LOC515570 Uncharacterized protein, Bos taurus

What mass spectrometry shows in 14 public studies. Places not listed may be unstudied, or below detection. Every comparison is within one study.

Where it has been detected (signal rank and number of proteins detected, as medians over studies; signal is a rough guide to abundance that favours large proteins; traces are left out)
- embryo  no. 110 of 1700 (1 study)
- 8-12 cell embryo  no. 190 of 1600 (1 study)
- 4-6 cell embryo  no. 200 of 1600 (1 study)
- endometrial epithelial cells  no. 320 of 1700 (1 study)
- kidney  no. 630 of 5200 (1 study)
- blastocyst  no. 510 of 2200 (2 studies, 320 to 700)
- oocytes  no. 330 of 840 (1 study)
- testis  no. 790 of 4400 (1 study)
- myoblasts  no. 880 of 4800 (1 study)
- granulosa cells  no. 930 of 4100 (1 study)
- MDBK cells (Bos taurus with Caprine alphaherpesvirus 1)  no. 840 of 3100 (1 study)
- MDBK cells  no. 850 of 3100 (1 study)
- corpus luteum  no. 710 of 1700 (1 study)
- arcuate nucleus  no. 1300 of 4300 (1 study)
- rumen epithelium  no. 1400 of 3000 (1 study)
- anterior pituitary  no. 1800 of 3800 (1 study)

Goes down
- estrous cycle day >18 vs day 13-17 (regression) — corpus luteum of German Fleckvieh dairy cows — 4.8× (n=8)
- pregnancy month >7 vs month 1-2 — corpus luteum of German Fleckvieh dairy cows — 2.8× (n=8)
- blastocyst vs 8-12 cell stage — pools of 4 in vivo-developed embryos from Holstein donor cows — 3.5× (n=4)